## Drosophila melanogaster Muc55B (Mucin 55B, isoform A)

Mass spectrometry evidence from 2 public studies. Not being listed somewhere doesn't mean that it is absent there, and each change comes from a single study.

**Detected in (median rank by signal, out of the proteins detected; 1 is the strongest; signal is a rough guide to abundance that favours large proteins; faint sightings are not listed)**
• midgut — rank 220 of 1900 (2 studies, 170 to 260)

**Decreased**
• midguts of w1118 Drosophila melanogaster animals | 0 h RPF vs -4 h RPF | 2.4× (n=4)
• midguts of w1118 Drosophila melanogaster animals | +2 h RPF vs 0 h RPF | 1.5× (n=4)